**MGAL_10B027456 GDP-L-fucose synthase, Mytilus galloprovincialis [A0A8B6CCQ1]**

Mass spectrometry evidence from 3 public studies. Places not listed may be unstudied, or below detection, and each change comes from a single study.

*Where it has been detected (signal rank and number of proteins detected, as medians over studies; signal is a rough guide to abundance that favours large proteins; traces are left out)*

- gill	rank 240 of 3600 (1 study)
- oocytes	rank 560 of 2700 (1 study)
- hemocytes	rank 720 of 1100 (1 study)